# Oryza sativa Os01g0524700 (Os01g0524700 protein) [A0A0P0V3F5]

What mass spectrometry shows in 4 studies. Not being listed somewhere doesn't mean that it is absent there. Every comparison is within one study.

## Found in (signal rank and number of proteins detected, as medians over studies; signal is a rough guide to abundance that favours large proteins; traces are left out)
leaf [#2700 of 7500 (3 studies, 2600 to 4900)]
seedling [#2500 of 4200 (1 study)]
seed [#4100 of 6000 (1 study)]